Title: At5g24260 At5g24260, Arabidopsis thaliana

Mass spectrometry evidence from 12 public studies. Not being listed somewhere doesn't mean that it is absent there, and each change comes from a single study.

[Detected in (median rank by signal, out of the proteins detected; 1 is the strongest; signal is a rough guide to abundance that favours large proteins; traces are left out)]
- leaf epidermis: #1800 of 3700 (1 study)
- whole plant: #2500 of 4300 (2 studies, 1700 to 3300)
- root: #3200 of 6600 (3 studies, 2500 to 3700)
- seedling: #3300 of 5800 (5 studies, 1700 to 3600)

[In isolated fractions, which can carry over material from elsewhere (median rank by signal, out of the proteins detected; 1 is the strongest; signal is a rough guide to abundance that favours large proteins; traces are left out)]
- hypocotyl, cytosol: #870 of 2900 (1 study)

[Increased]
- 8 h high light vs normal light, in leaves of 5-week-old Arabidopsis thaliana Col-0 plants: quantified only in WT 8 h HL (n=4)
- nitrogen starvation vs control with nitrogen, in atg5 knockout, in Arabidopsis thaliana plants: 1.6× (n=4)